## LD23870p (RnpS1) in Drosophila melanogaster

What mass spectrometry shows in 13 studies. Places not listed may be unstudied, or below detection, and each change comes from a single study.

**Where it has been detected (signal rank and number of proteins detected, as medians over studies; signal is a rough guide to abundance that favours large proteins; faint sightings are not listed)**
• head — #1500 of 5300 (3 studies, 1200 to 1600)
• larva — #2100 of 5100 (2 studies, 1800 to 2500)
• prepupa — #2800 of 6900 (1 study)
• S2R+ cells — #2200 of 4200 (1 study)
• whole body — #2800 of 4900 (2 studies, 2100 to 3600)

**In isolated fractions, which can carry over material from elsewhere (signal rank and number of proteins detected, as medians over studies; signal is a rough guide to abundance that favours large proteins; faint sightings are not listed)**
• L2-4 cells, final pellet — #240 of 3300 (1 study)
• embryo, nuclear matrix — #220 of 1300 (1 study)
• embryo, nucleus — #510 of 3600 (1 study)
• Kc167 cells, nucleus — #790 of 3600 (1 study)

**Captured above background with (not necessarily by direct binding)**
• oligo-dT polyA+ RNA pull-downs from Drosophila S2 cells; UV crosslinked vs non-crosslinked: 9.3x (n=3)
• oligo-dT polyA+ RNA pull-downs from Drosophila S2 cells; formaldehyde crosslinked vs non-crosslinked: 5.6x (n=3)
• nucleic acid affinity pull-downs from lysates of Drosophila melanogaster S2 cells; poly(I:C) vs poly(C): 2.6x (n=4)